Title: Oryza sativa LOC_Os11g02440 Chalcone-flavonone isomerase family protein

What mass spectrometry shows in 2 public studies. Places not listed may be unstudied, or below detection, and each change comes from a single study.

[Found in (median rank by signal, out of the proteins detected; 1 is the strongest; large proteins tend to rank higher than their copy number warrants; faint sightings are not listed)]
* leaf (Oryza sativa with Magnaporthe oryzae)	rank 590 of 2300 (1 study)
* shoot (Oryza sativa with Rhizoctonia solani)	rank 2200 of 4300 (1 study)
* shoot	rank 2400 of 4300 (1 study)